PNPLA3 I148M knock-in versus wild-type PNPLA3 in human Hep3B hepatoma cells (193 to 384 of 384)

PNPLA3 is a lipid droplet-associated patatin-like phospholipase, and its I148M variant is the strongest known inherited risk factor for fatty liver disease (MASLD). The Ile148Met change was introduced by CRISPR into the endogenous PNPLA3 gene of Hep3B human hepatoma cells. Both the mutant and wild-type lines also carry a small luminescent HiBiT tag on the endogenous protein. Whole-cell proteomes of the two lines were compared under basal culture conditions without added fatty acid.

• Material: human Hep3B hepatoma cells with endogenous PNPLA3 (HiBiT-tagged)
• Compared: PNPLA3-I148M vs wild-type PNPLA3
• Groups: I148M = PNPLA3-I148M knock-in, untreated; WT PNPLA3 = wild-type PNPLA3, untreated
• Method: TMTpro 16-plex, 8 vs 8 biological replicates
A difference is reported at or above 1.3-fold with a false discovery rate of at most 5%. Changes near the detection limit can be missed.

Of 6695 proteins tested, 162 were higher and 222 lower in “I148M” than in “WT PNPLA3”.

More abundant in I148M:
COX7A2 (Cytochrome c oxidase subunit 7A2, mitochondrial): 1.4-fold, 8/8 agree, q=7e-07; CMC1 (COX assembly mitochondrial protein homolog): 1.4-fold, 8/8 agree, q=2e-07; NUDCD1 (NudC domain-containing protein 1): 1.4-fold, 8/8 agree, q=2e-07; CADM4 (Cell adhesion molecule 4): 1.4-fold, 8/8 agree, q=0.01; PTPRM (Receptor-type tyrosine-protein phosphatase mu): 1.4-fold, 8/8 agree, q=2e-06; MCM4 (DNA helicase): 1.4-fold, 8/8 agree, q=1e-10; IGFBP7 (Insulin-like growth factor-binding protein 7): 1.4-fold, 8/8 agree, q=1e-05; ARMT1 (Damage-control phosphatase ARMT1): 1.4-fold, 8/8 agree, q=8e-10; HPS5 (BLOC-2 complex member HPS5): 1.4-fold, 8/8 agree, q=0.003; ERBB3 (Receptor tyrosine-protein kinase erbB-3): 1.4-fold, 8/8 agree, q=1e-05; IKBIP (Inhibitor of nuclear factor kappa-B kinase-interacting protein): 1.4-fold, 8/8 agree, q=7e-09.
TKT (Transketolase): 1.4-fold, 8/8 agree, q=1e-10; TCEA1 (Transcription elongation factor A protein 1): 1.4-fold, 8/8 agree, q=1e-06; METTL1 (tRNA (guanine-N(7)-)-methyltransferase): 1.4-fold, 8/8 agree, q=3e-07; UBE2V2 (Ubiquitin-conjugating enzyme E2 variant 2): 1.4-fold, 8/8 agree, q=2e-10; GPCPD1 (Glycerophosphocholine phosphodiesterase GPCPD1): 1.4-fold, 8/8 agree, q=6e-05; CENPV (Centromere protein V): 1.4-fold, 8/8 agree, q=7e-05; MTRF1L (Peptide chain release factor 1-like, mitochondrial): 1.4-fold, 8/8 agree, q=0.007; ANLN (Anillin): 1.4-fold, 8/8 agree, q=2e-10; VIM (Vimentin): 1.4-fold, 8/8 agree, q=7e-10; CCN1 (CCN family member 1): 1.3-fold, 8/8 agree, q=3e-06; NPTN (Neuroplastin): 1.3-fold, 8/8 agree, q=1e-05.
COX7A2L (Cytochrome c oxidase subunit 7A2-like, mitochondrial): 1.3-fold, 8/8 agree, q=6e-10; KLHL5 (Kelch-like protein 5): 1.3-fold, 8/8 agree, q=0.01; COX6C (Cytochrome c oxidase subunit 6C): 1.3-fold, 8/8 agree, q=7e-06; SGSH (N-sulphoglucosamine sulphohydrolase): 1.3-fold, 8/8 agree, q=0.0002; FKBP5 (Peptidyl-prolyl cis-trans isomerase FKBP5): 1.3-fold, 8/8 agree, q=5e-08; PBK (Lymphokine-activated killer T-cell-originated protein kinase): 1.3-fold, 8/8 agree, q=3e-05; THEM6 (Protein THEM6): 1.3-fold, 8/8 agree, q=2e-06; PPP2R2A (Serine/threonine-protein phosphatase 2A 55 kDa regulatory subunit B alpha isoform): 1.3-fold, 8/8 agree, q=2e-09; PDIA6 (Protein disulfide-isomerase A6): 1.3-fold, 8/8 agree, q=9e-08; RAB2A (Ras-related protein Rab-2A): 1.3-fold, 8/8 agree, q=7e-11; SLC35F6 (Solute carrier family 35 member F6): 1.3-fold, 8/8 agree, q=1e-06.
PYCR1 (Pyrroline-5-carboxylate reductase 1, mitochondrial): 1.3-fold, 8/8 agree, q=7e-07; MT-CO2 (Cytochrome c oxidase subunit 2): 1.3-fold, 8/8 agree, q=0.0001; BCAM (Basal cell adhesion molecule): 1.3-fold, 8/8 agree, q=8e-09; KIFC1 (Kinesin-like protein KIFC1): 1.3-fold, 8/8 agree, q=2e-05; GAA (Lysosomal alpha-glucosidase): 1.3-fold, 8/8 agree, q=7e-05; ENPP4 (Bis(5'-adenosyl)-triphosphatase ENPP4): 1.3-fold, 8/8 agree, q=1e-05; TMCO3 (Transmembrane and coiled-coil domain-containing protein 3): 1.3-fold, 8/8 agree, q=2e-07; GPX4 (Glutathione peroxidase): 1.3-fold, 8/8 agree, q=5e-06; PCDHB11 (Protocadherin beta-11): 1.3-fold, 8/8 agree, q=0.03; AARS2 (Alanine--tRNA ligase, mitochondrial): 1.3-fold, 8/8 agree, q=2e-08; BGN (Biglycan): 1.3-fold, 8/8 agree, q=0.006.
SSFA2 (Protein ITPRID2): 1.3-fold, 8/8 agree, q=4e-10; FEM1A (Protein fem-1 homolog A): 1.3-fold, 8/8 agree, q=0.002; SLC6A6 (Transporter): 1.3-fold, 8/8 agree, q=5e-06; SLC25A19 (Mitochondrial thiamine pyrophosphate carrier): 1.3-fold, 8/8 agree, q=8e-07; CHMP2B (Charged multivesicular body protein 2b): 1.3-fold, 8/8 agree, q=2e-06; INCENP (Inner centromere protein): 1.3-fold, 8/8 agree, q=4e-08; SPAG1 (Sperm-associated antigen 1): 1.3-fold, 8/8 agree, q=1e-10; PTPRF (Receptor-type tyrosine-protein phosphatase F): 1.3-fold, 8/8 agree, q=1e-10; COX5B (Cytochrome c oxidase subunit 5B, mitochondrial): 1.3-fold, 8/8 agree, q=2e-09; MRTO4 (mRNA turnover protein 4 homolog): 1.3-fold, 8/8 agree, q=2e-06; MRPL18 (Large ribosomal subunit protein uL18m): 1.3-fold, 7/8 agree, q=0.005.
TMEM63B (Mechanosensitive cation channel TMEM63B): 1.3-fold, 8/8 agree, q=2e-08; H1-4 (Histone H1.4): 1.3-fold, 8/8 agree, q=6e-07; VSNL1 (Visinin-like protein 1): 1.3-fold, 8/8 agree, q=5e-07; NDUFAF7 (Protein arginine methyltransferase NDUFAF7, mitochondrial): 1.3-fold, 8/8 agree, q=3e-09; UQCR10 (Cytochrome b-c1 complex subunit 9): 1.3-fold, 8/8 agree, q=2e-07; ADAM17 (Disintegrin and metalloproteinase domain-containing protein 17): 1.3-fold, 8/8 agree, q=6e-08; GALM (Galactose mutarotase): 1.3-fold, 8/8 agree, q=4e-06; ADAM9 (Disintegrin and metalloproteinase domain-containing protein 9): 1.3-fold, 8/8 agree, q=1e-05; CTSC (Dipeptidyl peptidase 1): 1.3-fold, 8/8 agree, q=8e-06; PLPBP (Pyridoxal phosphate homeostasis protein): 1.3-fold, 8/8 agree, q=7e-06; TNFRSF12A (Tumor necrosis factor receptor superfamily member 12A): 1.3-fold, 8/8 agree, q=0.0003.

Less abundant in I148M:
MICALL2 (MICAL-like protein 2): 1.4-fold, 8/8 agree, q=3e-10; PECR (Peroxisomal trans-2-enoyl-CoA reductase): 1.4-fold, 8/8 agree, q=3e-07; SSH3 (Protein phosphatase Slingshot homolog 3): 1.4-fold, 8/8 agree, q=5e-12; ILK (Integrin-linked protein kinase): 1.4-fold, 8/8 agree, q=2e-09; MLXIPL (Carbohydrate-responsive element-binding protein): 1.4-fold, 8/8 agree, q=1e-05; CAND2 (Cullin-associated NEDD8-dissociated protein 2): 1.4-fold, 8/8 agree, q=2e-05; CAV1 (Caveolin): 1.4-fold, 8/8 agree, q=0.0002; ORM1 (Alpha-1-acid glycoprotein 1): 1.4-fold, 8/8 agree, q=4e-05; SLC25A29 (Mitochondrial basic amino acids transporter): 1.4-fold, 8/8 agree, q=1e-06; NCOA4 (Nuclear receptor coactivator 4): 1.4-fold, 8/8 agree, q=3e-05.
EEF1A2 (Elongation factor 1-alpha): 1.4-fold, 8/8 agree, q=8e-07; NUDT8 (Mitochondrial coenzyme A diphosphatase NUDT8): 1.4-fold, 8/8 agree, q=1e-05; SFR1 (Swi5-dependent recombination DNA repair protein 1 homolog): 1.4-fold, 8/8 agree, q=0.005; CAPN1 (Calpain-1 catalytic subunit): 1.4-fold, 8/8 agree, q=4e-09; DBI (Acyl-CoA-binding protein): 1.4-fold, 8/8 agree, q=6e-05; TM7SF2 (Delta(14)-sterol reductase TM7SF2): 1.4-fold, 8/8 agree, q=5e-07; GNE (Bifunctional UDP-N-acetylglucosamine 2-epimerase/N-acetylmannosamine kinase): 1.4-fold, 8/8 agree, q=8e-10; NFKB2 (Nuclear factor NF-kappa-B p100 subunit): 1.4-fold, 8/8 agree, q=1e-07; FBP1 (Fructose-1,6-bisphosphatase 1): 1.4-fold, 8/8 agree, q=1e-07; LAMP2 (Lysosome-associated membrane glycoprotein 2): 1.4-fold, 8/8 agree, q=1e-06.
NDRG1 (Protein NDRG1): 1.4-fold, 8/8 agree, q=4e-06; STAP2 (Signal-transducing adaptor protein 2): 1.4-fold, 8/8 agree, q=2e-08; NAP1L4 (Nucleosome assembly protein 1-like 4): 1.4-fold, 8/8 agree, q=9e-08; CHDH (Choline dehydrogenase, mitochondrial): 1.4-fold, 8/8 agree, q=3e-06; CYP51A1 (Lanosterol 14-alpha demethylase): 1.4-fold, 8/8 agree, q=1e-11; NAA40 (N-alpha-acetyltransferase 40): 1.4-fold, 8/8 agree, q=2e-05; CD59 (CD59 glycoprotein): 1.4-fold, 8/8 agree, q=5e-05; NMI (N-myc-interactor): 1.4-fold, 8/8 agree, q=1e-06; SAMD8 (Sphingomyelin synthase-related protein 1): 1.4-fold, 8/8 agree, q=0.0008; B4GAT1 (Beta-1,4-glucuronyltransferase 1): 1.4-fold, 8/8 agree, q=1e-06.
UGT2B4 (UDP-glucuronosyltransferase 2B4): 1.4-fold, 8/8 agree, q=2e-08; FADD (FAS-associated death domain protein): 1.4-fold, 8/8 agree, q=3e-05; PLOD2 (Procollagen-lysine,2-oxoglutarate 5-dioxygenase 2): 1.4-fold, 8/8 agree, q=8e-10; BAG1 (BAG family molecular chaperone regulator 1): 1.4-fold, 8/8 agree, q=9e-07; TTLL4 (Tubulin polyglutamylase TTLL4): 1.4-fold, 8/8 agree, q=4e-07; DIPK2A (Divergent protein kinase domain 2A): 1.4-fold, 8/8 agree, q=7e-10; ABAT (4-aminobutyrate aminotransferase, mitochondrial): 1.4-fold, 8/8 agree, q=1e-09; OPTN (Optineurin): 1.4-fold, 8/8 agree, q=0.002; TCP11L1 (T-complex protein 11-like protein 1): 1.4-fold, 8/8 agree, q=2e-06; ENO3 (Beta-enolase): 1.4-fold, 8/8 agree, q=8e-10.
ALDH3B1 (Aldehyde dehydrogenase family 3 member B1): 1.4-fold, 8/8 agree, q=0.003; CTNNBIP1 (Beta-catenin-interacting protein 1): 1.4-fold, 8/8 agree, q=2e-05; SLC15A1 (Solute carrier family 15 member 1): 1.4-fold, 8/8 agree, q=7e-08; B4GALT1 (Beta-1,4-galactosyltransferase 1): 1.4-fold, 8/8 agree, q=0.0001; HAL (Histidine ammonia-lyase): 1.4-fold, 8/8 agree, q=3e-08; TRIM21 (E3 ubiquitin-protein ligase TRIM21): 1.4-fold, 8/8 agree, q=1e-08; RAB17 (Ras-related protein Rab-17): 1.4-fold, 8/8 agree, q=9e-09; PEA15 (Astrocytic phosphoprotein PEA-15): 1.4-fold, 8/8 agree, q=5e-09; APBB1 (Amyloid-beta A4 precursor protein-binding family B member 1): 1.4-fold, 8/8 agree, q=1e-05; BID (BH3-interacting domain death agonist): 1.4-fold, 8/8 agree, q=0.0002.
TEX264 (Testis-expressed protein 264): 1.4-fold, 8/8 agree, q=4e-06; SWAP70 (Switch-associated protein 70): 1.4-fold, 8/8 agree, q=5e-08; ST6GAL1 (Beta-galactoside alpha-2,6-sialyltransferase 1): 1.4-fold, 8/8 agree, q=2e-09; AGPAT3 (1-acyl-sn-glycerol-3-phosphate acyltransferase gamma): 1.4-fold, 8/8 agree, q=2e-08; PIR (Pirin): 1.4-fold, 8/8 agree, q=0.0004; CORO1B (Coronin-1B): 1.4-fold, 8/8 agree, q=1e-09; HSPA2 (Heat shock-related 70 kDa protein 2): 1.4-fold, 8/8 agree, q=8e-09; SIRT3 (NAD-dependent protein deacetylase sirtuin-3, mitochondrial): 1.4-fold, 8/8 agree, q=0.0001; RRAS2 (Ras-related protein R-Ras2): 1.4-fold, 8/8 agree, q=3e-09; SLC25A24 (Mitochondrial adenyl nucleotide antiporter SLC25A24): 1.4-fold, 8/8 agree, q=7e-05.
NTPCR (Cancer-related nucleoside-triphosphatase): 1.4-fold, 8/8 agree, q=0.0001; DIAPH2 (Protein diaphanous homolog 2): 1.4-fold, 8/8 agree, q=4e-07; SLC22A18 (Solute carrier family 22 (Organic cation transporter), member 18, isoform CRA_a): 1.4-fold, 8/8 agree, q=6e-08; MAB21L4 (Protein mab-21-like 4): 1.4-fold, 8/8 agree, q=6e-05; WNK1 (Serine/threonine-protein kinase WNK1): 1.4-fold, 8/8 agree, q=2e-08; SLC12A2 (Solute carrier family 12 member 2): 1.4-fold, 8/8 agree, q=2e-09; NIT1 (Deaminated glutathione amidase): 1.4-fold, 8/8 agree, q=0.002; SMYD2 (N-lysine methyltransferase SMYD2): 1.3-fold, 8/8 agree, q=5e-07; GIT1 (ARF GTPase-activating protein GIT1): 1.3-fold, 8/8 agree, q=0.0002; NPEPL1 (Probable aminopeptidase NPEPL1): 1.3-fold, 8/8 agree, q=4e-08.
RAB4A (Ras-related protein Rab-4A): 1.3-fold, 8/8 agree, q=5e-07; FDPS (Farnesyl pyrophosphate synthase): 1.3-fold, 8/8 agree, q=1e-07; SEPSECS (O-phosphoseryl-tRNA(Sec) selenium transferase): 1.3-fold, 8/8 agree, q=1e-07; CCS (Copper chaperone for superoxide dismutase): 1.3-fold, 8/8 agree, q=1e-09; GALK1 (Galactokinase): 1.3-fold, 8/8 agree, q=6e-05; CAPNS1 (Calpain small subunit 1): 1.3-fold, 8/8 agree, q=0.0001; ACSL4 (Long-chain-fatty-acid--CoA ligase 4): 1.3-fold, 8/8 agree, q=7e-11; TCAF1 (TRPM8 channel-associated factor 1): 1.3-fold, 8/8 agree, q=1e-07; IGSF8 (Immunoglobulin superfamily member 8): 1.3-fold, 8/8 agree, q=1e-07; TMEM135 (Transmembrane protein 135): 1.3-fold, 8/8 agree, q=0.01.
HOOK2 (Protein Hook homolog 2): 1.3-fold, 8/8 agree, q=2e-06; PFKFB3 (6-phosphofructo-2-kinase/fructose-2,6-bisphosphatase 3): 1.3-fold, 8/8 agree, q=3e-07; LANCL1 (Glutathione S-transferase LANCL1): 1.3-fold, 8/8 agree, q=1e-06; DPP3 (Dipeptidyl peptidase 3): 1.3-fold, 8/8 agree, q=9e-11; ESPN (Espin): 1.3-fold, 8/8 agree, q=0.002; MT2A (Metallothionein-2): 1.3-fold, 8/8 agree, q=0.0006; CRYZ (Quinone oxidoreductase): 1.3-fold, 8/8 agree, q=3e-08; LIMS1 (LIM and senescent cell antigen-like-containing domain protein 1): 1.3-fold, 8/8 agree, q=6e-08; SLC35C1 (GDP-fucose transporter 1): 1.3-fold, 8/8 agree, q=4e-06; HSPB1 (Heat shock protein beta-1): 1.3-fold, 8/8 agree, q=3e-06.
CD81 (CD81 antigen): 1.3-fold, 8/8 agree, q=4e-06; UHRF1 (E3 ubiquitin-protein ligase UHRF1): 1.3-fold, 8/8 agree, q=1e-07; UBN2 (Ubinuclein-2): 1.3-fold, 8/8 agree, q=0.0006; PROX1 (Prospero homeobox protein 1): 1.3-fold, 8/8 agree, q=4e-06; CDKN1C (Cyclin-dependent kinase inhibitor 1C): 1.3-fold, 8/8 agree, q=0.0001; ATAT1 (Alpha-tubulin N-acetyltransferase 1): 1.3-fold, 8/8 agree, q=0.0002; RAB3IL1 (Guanine nucleotide exchange factor for Rab-3A): 1.3-fold, 8/8 agree, q=3e-07; ANXA9 (Annexin A9): 1.3-fold, 8/8 agree, q=5e-09; FBXL12 (F-box/LRR-repeat protein 12): 1.3-fold, 7/8 agree, q=0.01; DNPEP (Aspartyl aminopeptidase): 1.3-fold, 8/8 agree, q=2e-06.
RIOK2 (Serine/threonine-protein kinase RIO2): 1.3-fold, 8/8 agree, q=2e-06; EPN2 (Epsin-2): 1.3-fold, 8/8 agree, q=8e-05; CTSD (Cathepsin D): 1.3-fold, 8/8 agree, q=2e-09; CP (Ceruloplasmin): 1.3-fold, 8/8 agree, q=4e-10; TNK1 (Non-receptor tyrosine-protein kinase TNK1): 1.3-fold, 8/8 agree, q=0.003; CTTN (Src substrate cortactin): 1.3-fold, 8/8 agree, q=5e-09; ALDOC (Fructose-bisphosphate aldolase C): 1.3-fold, 8/8 agree, q=2e-07; PHYH (Phytanoyl-CoA dioxygenase, peroxisomal): 1.3-fold, 8/8 agree, q=4e-05; ITGA6 (Integrin alpha-6): 1.3-fold, 8/8 agree, q=5e-08; ARHGEF10L (Rho guanine nucleotide exchange factor 10-like protein): 1.3-fold, 8/8 agree, q=2e-07.
MDK (Midkine): 1.3-fold, 8/8 agree, q=0.001; KCNAB2 (Voltage-gated potassium channel subunit beta-2): 1.3-fold, 8/8 agree, q=1e-08; TFRC (Transferrin receptor protein 1): 1.3-fold, 8/8 agree, q=2e-10; LIMD2 (LIM domain-containing protein 2): 1.3-fold, 8/8 agree, q=0.006; PDXDC1 (Pyridoxal-dependent decarboxylase domain-containing protein 1): 1.3-fold, 8/8 agree, q=4e-10; MVK (Mevalonate kinase): 1.3-fold, 8/8 agree, q=9e-08; ASXL2 (Putative Polycomb group protein ASXL2): 1.3-fold, 8/8 agree, q=3e-06; TAX1BP1 (Tax1-binding protein 1): 1.3-fold, 8/8 agree, q=4e-08; DNM1L (Dynamin-1-like protein): 1.3-fold, 8/8 agree, q=2e-07; ABLIM2 (Actin-binding LIM protein 2): 1.3-fold, 8/8 agree, q=0.002.
FURIN (Furin): 1.3-fold, 8/8 agree, q=6e-05; MBTPS1 (Membrane-bound transcription factor site-1 protease): 1.3-fold, 8/8 agree, q=0.0002; RNF213 (E3 ubiquitin-protein ligase RNF213): 1.3-fold, 8/8 agree, q=3e-10; MMTAG2 (Multiple myeloma tumor-associated protein 2): 1.3-fold, 8/8 agree, q=0.0001; PPFIA1 (Liprin-alpha-1): 1.3-fold, 8/8 agree, q=2e-10; TNIK (TRAF2 and NCK-interacting protein kinase): 1.3-fold, 8/8 agree, q=7e-06.